Small-molecule metabolites in wild-type C57BL/6N mouse liver measured by GC-TOF mass spectrometry

Livers from wild-type male C57BL/6N mice were extracted and profiled by untargeted gas chromatography–mass spectrometry after chemical derivatization. These animals were the littermate controls in a study of Slc16a13, a monocarboxylate transporter gene linked to type 2 diabetes and proposed to carry L-lactate into liver cells. The study examined diet-induced fat accumulation and insulin resistance in the liver.

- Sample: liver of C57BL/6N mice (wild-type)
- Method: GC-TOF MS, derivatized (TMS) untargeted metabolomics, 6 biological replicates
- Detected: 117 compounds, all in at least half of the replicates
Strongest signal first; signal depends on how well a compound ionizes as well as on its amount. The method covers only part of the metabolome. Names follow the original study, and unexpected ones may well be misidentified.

- Glucose
- Urea
- Phosphate
- Lactic acid
- Glycerol
- Alanine
- Palmitic acid
- Pyroglutamic acid
- Leucine
- Nicotinamide
- Taurine
- Maltose
- Valine
- 3-Hydroxybutyric acid
- Isoleucine
- Mannose
- Pyrophosphate
- Arachidonic acid
- Ribose
- Glycine
- Ethanolamine
- Pentadecanoic acid
- Inosine
- Tyrosine
- Glutamine
- Phenylalanine
- Hypoxanthine
- Squalene
- myo-Inositol
- Glutamic acid
- Uridine
- Creatine
- MG 18:1
- Serine
- Glycerol 3-phosphate
- Fumaric acid
- Dehydroascorbic acid
- Inositol 4-phosphate
- Malic acid
- Threonic acid
- Shikimic acid
- Sorbitol
- Threonine
- Aspartic acid
- AMP
- Xanthine
- Proline
- 2-Hydroxybutyric acid
- Heptadecanoic acid
- Linoleic acid
- Myristic acid
- Methionine sulfoxide
- Uracil
- Fructose
- 2-Aminobutyric acid
- Xylitol
- Parabanic acid
- Raffinose
- Panose
- Docosahexaenoic acid
- Adenosine
- Succinic acid
- 2,5-Dihydroxypyrazine
- Glucose 1-phosphate
- Creatinine
- Phosphoethanolamine
- Aminomalonic acid
- N-Acetylhexosamine
- 1,5-Anhydroglucitol
- MG 18:0
- Lysine
- MG 16:0
- Erythritol
- Hippuric acid
- Palmitoleic acid
- Erythrono-1,4-lactone
- Allantoic acid
- Oleic acid
- Ribitol
- 2-Deoxytetronic acid
- Pseudouridine
- Sucrose
- Dodecanol
- Lyxitol
- Glyceric acid
- Citric acid
- Ornithine
- UDP-glucuronic acid
- Xanthosine
- Lactulose
- beta-Alanine
- Glycerol 2-phosphate
- Uric acid
- Methyl galactoside
- 1-Hexadecanol
- Ethanol phosphate
- Methionine
- Glycerol bisphosphate
- Ribonic acid
- Glucose 6-phosphate
- Glucaric acid
- Guanosine
- Gluconic acid
- Fructose 6-phosphate
- Sophorose
- Serotonin
- UDP-N-acetylglucosamine
- Fucose
- Gondoic acid
- Indole-3-lactic acid
- Xylose
- Pyruvic acid
- Cytosine
- Thymine
- 2,3-Dihydroxybutanoic acid
- 2-Aminoadipic acid
- Guanine

Glucose, urea, phosphate, lactate, glycerol and alanine lead the list, consistent with the liver's roles in glucose output, the urea cycle and the handling of gluconeogenic substrates. Taurine and branched-chain amino acids are also prominent. Only small, derivatizable molecules are captured by this method, so complex lipids and many cofactors are largely not detected.